## PS 36:6

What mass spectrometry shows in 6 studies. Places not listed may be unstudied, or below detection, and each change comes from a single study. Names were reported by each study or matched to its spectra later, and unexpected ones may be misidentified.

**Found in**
- head (Drosophila melanogaster); 2 studies
- leaf (Arabidopsis thaliana); 1 study
- root (Arabidopsis thaliana); 1 study
- BT-549 cells (Homo sapiens); 1 study
- liver (Mus musculus); 1 study
- skeletal muscle (Mus musculus); 1 study
- blood serum (Mus musculus); 1 study

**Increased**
- eleostearic acid (25 µM, 8 h) vs vehicle, both with non-targeting siRNA, in human BT-549 breast cancer cells: 86x (n=3)
- eleostearic acid (25 µM, 8 h) vs vehicle, both with ACSL1 siRNA, in human BT-549 breast cancer cells: 100x (n=3)